Fascin (FSCN1) in Equus caballus

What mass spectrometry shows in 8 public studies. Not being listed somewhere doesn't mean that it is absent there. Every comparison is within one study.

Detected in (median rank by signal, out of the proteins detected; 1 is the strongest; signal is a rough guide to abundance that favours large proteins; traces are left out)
- myofibroblasts; rank 220 of 3200 (1 study)
- superficial digital flexor tendon; rank 360 of 4600 (1 study)
- common digital extensor tendon; rank 350 of 3800 (1 study)
- dental pulp; rank 190 of 880 (1 study)
- deep digital flexor tendon; rank 490 of 3900 (1 study)
- synovial fluid; rank 220 of 670 (1 study)
- left atrium; rank 580 of 3100 (3 studies, 450 to 1100)
- left ventricle; rank 730 of 3600 (2 studies, 430 to 1000)
- right atrium; rank 810 of 3900 (2 studies, 410 to 1200)
- right ventricle; rank 1100 of 4600 (1 study)
- endometrium; rank 740 of 2000 (1 study)